Pseudomonas putida HTH-type transcriptional regulator nfxB (nfxB) [Q88J29]

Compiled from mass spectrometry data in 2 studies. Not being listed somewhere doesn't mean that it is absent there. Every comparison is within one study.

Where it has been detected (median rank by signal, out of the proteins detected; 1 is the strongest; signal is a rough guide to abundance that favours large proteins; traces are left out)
• cultured cells [#2500 of 3700 (1 study)]

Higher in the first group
• Pseudomonas putida KT2440 strain HGL0496 cultured in M9 glucose medium | isoprenol vs no isoprenol | 4.1-fold (n=3)
• Pseudomonas putida KT2440 strain HGL0500 cultured in M9 glucose medium | isoprenol vs no isoprenol | 8.2-fold (n=3)
• Pseudomonas putida KT2440 strain HGL0638 cultured in M9 glucose medium | isoprenol vs no isoprenol | 3.2-fold (n=3)
• Pseudomonas putida KT2440 strain HGL0640 cultured in M9 glucose medium | isoprenol vs no isoprenol | 3.8-fold (n=3)

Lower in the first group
• Pseudomonas putida KT2440 cells | 50 uM PQQ vs DMSO, start-phase culture | 1.9-fold (n=4)